TRS33 (Trafficking protein particle complex subunit 33) in Saccharomyces cerevisiae

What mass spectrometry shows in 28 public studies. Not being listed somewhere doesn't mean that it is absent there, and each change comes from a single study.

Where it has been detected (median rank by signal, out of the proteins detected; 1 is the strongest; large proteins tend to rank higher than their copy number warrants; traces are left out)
- cultured cells	rank 2100 of 3600 (26 studies, middle half 1400 to 2500)

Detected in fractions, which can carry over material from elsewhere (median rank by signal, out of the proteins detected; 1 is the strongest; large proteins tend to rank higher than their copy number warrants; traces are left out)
- cultured cells, 24,000 g pellet	rank 940 of 3400 (1 study)

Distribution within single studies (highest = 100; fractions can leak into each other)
- fractions of cultured cells: whole 100, crude membranes 12, ER membranes, Rtn1 immunoisolation 5, carbonate-washed membranes 2
- fractions of cultured cells: 24,000 g pellet 100, 12,000 g pellet 68, 78,000 g pellet 66, 6,000 g pellet 29, down to cytosol 3

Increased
- 2 h recovery vs YPE growth, wild type, in Saccharomyces cerevisiae cells: 2.5× (n=3)
- UPF3 deletion vs wild type, in Saccharomyces cerevisiae cells: 1.5× (n=4)

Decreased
- oleate vs glucose as carbon source, in whole cells of Saccharomyces cerevisiae strain BY4741: 1.6× (n=4)

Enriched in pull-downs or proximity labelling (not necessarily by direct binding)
- GFP-Atg11 pull-down vs GFP alone, in anti-GFP pull-downs from phosphate-starved Saccharomyces cerevisiae cells: quantified only in Atg11 with Pho81 (n=4)